**Trmt1l, tRNA (guanine(27)-N(2))-dimethyltransferase, Rattus norvegicus**

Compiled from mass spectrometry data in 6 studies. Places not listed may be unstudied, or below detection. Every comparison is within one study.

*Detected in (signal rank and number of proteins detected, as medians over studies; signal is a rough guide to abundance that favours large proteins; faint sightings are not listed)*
- liver [rank 2800 of 4100 (1 study)]
- heart primordium [rank 3700 of 7200 (1 study)]
- neurointermediate lobe of pituitary [rank 4000 of 7800 (1 study)]
- cardiomyocytes [rank 3400 of 5500 (1 study)]
- primitive heart tube [rank 4100 of 7100 (1 study)]
- INS-1E cells [rank 5200 of 10000 (1 study)]

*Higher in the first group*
- membrane-enriched fraction of rat L6 myoblast cell line differentiated into myotubes | 3 days of differentiation vs undifferentiated myoblasts | 1.4x (n=3)
- membrane-enriched fraction of rat L6 myoblast cell line differentiated into myotubes | 7-day myotubes vs undifferentiated myoblasts | 1.4x (n=3)

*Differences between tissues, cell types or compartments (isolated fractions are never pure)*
- Rattus norvegicus INS-1E cells | cytoplasm vs total lysate | 1.8x lower (n=3)